## Zymomonas mobilis ZMO1574 (Transcriptional regulator, LysR family)

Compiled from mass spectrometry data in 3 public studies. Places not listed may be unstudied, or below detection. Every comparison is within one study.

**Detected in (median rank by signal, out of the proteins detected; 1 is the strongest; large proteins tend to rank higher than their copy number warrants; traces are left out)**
cultured cells  no. 1000 of 1600 (1 study)

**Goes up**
aerobic vs anaerobic growth, rich medium, growth phase — Zymomonas mobilis ZM4 cells grown in rich medium with glucose — 1.7x (n=3)
0.15 M isobutanol vs untreated minimal medium — Zymomonas mobilis ZM4 cultures grown anaerobically — 1.6x (n=4)